== DNA/RNA-binding protein Alba-like domain-containing protein (LOC100305539) in Glycine max ==

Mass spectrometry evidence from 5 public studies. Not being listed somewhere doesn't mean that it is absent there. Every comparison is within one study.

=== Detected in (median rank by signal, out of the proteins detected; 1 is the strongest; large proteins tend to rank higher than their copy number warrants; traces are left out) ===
  radicle | rank 740 of 3100 (1 study)
  seed | rank 830 of 3500 (1 study)
  alternative protein food | rank 1500 of 4300 (1 study)
  root | rank 1900 of 5500 (1 study)
  leaf | rank 3200 of 7200 (1 study)